**Chlorocebus sabaeus COIL – Coilin**

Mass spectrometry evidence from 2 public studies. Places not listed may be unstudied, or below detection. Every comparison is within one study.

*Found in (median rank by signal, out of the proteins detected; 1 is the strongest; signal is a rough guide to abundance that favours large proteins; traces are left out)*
  COS-7 cells [no. 3400 of 7900 (1 study)]
  Vero E6 cells (Chlorocebus sabaeus with Severe acute respiratory syndrome coronavirus 2) [no. 3200 of 6100 (1 study)]
  Vero E6 cells [no. 3300 of 6100 (1 study)]